Title: Pseudomonas aeruginosa phaD, Poly(3-hydroxyalkanoic acid) depolymerase

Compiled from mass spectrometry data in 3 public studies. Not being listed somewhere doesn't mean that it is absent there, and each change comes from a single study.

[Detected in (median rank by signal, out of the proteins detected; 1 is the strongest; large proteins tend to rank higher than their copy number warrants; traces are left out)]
• cultured cells [#1800 of 4400 (1 study)]

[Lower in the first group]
• Pseudomonas aeruginosa cultured in LB medium to early stationary phase; oxaborole-resistant mutant 10 vs wild type: 1.8-fold (n=4)
• Pseudomonas aeruginosa cultured in LB medium to early stationary phase; oxaborole-resistant mutant 11 vs wild type: 2.1-fold (n=4)
• Pseudomonas aeruginosa UCBPP-PA14 cells in MOPS minimal medium; nutrient-replete growth vs 48 h nitrogen starvation: 6.6-fold (n=4)

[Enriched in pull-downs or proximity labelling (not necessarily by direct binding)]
• streptavidin enrichments of D3 probe-labelled proteins from Pseudomonas aeruginosa PAO1 cells; 10 µM D3 probe enrichment vs DMSO: 6.4-fold (n=4)